Zea mays ZEAMMB73_Zm00001d013644 (5-methyltetrahydropteroyltriglutamate--homocysteine methyltransferase 1) [A0A1D6GL75]

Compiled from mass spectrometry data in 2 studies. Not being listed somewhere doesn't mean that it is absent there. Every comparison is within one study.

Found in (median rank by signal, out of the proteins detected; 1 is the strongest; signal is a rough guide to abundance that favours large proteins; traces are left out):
• callus  rank 290 of 1400 (1 study)
• embryo  rank 340 of 1700 (1 study)

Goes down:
• roots of greenhouse-grown maize plants inoculated with Andropogon virginicus soil rhizobiota; drought (40% field capacity) vs ambient moisture (80% field capacity), both with autoclaved inoculum: 1.6× (n=3)